# orf19.11652 – Mitochondrial 37S ribosomal protein MRPS17, Candida albicans

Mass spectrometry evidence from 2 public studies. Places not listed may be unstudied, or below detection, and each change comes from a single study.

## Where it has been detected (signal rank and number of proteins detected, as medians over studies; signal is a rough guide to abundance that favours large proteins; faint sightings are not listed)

- cultured cells [no. 1000 of 3300 (1 study)]
- bone marrow-derived macrophages (Mus musculus with Candida albicans) [no. 4200 of 9300 (1 study)]

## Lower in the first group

- Candida albicans SC5314 cells | Lee medium vs YNB minimal medium | 2.3× (n=4)